# ATP2B1 – Calcium-transporting ATPase, Chlorocebus sabaeus

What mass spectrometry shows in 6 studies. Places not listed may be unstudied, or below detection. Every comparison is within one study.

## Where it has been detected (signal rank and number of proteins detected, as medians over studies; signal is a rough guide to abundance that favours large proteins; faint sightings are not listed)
Vero E6 cells — no. 350 of 5100 (2 studies, 280 to 430)
COS-7 cells — no. 590 of 7900 (1 study)
Vero E6 cells (Chlorocebus sabaeus with Severe acute respiratory syndrome coronavirus 2) — no. 460 of 4300 (5 studies, 420 to 820)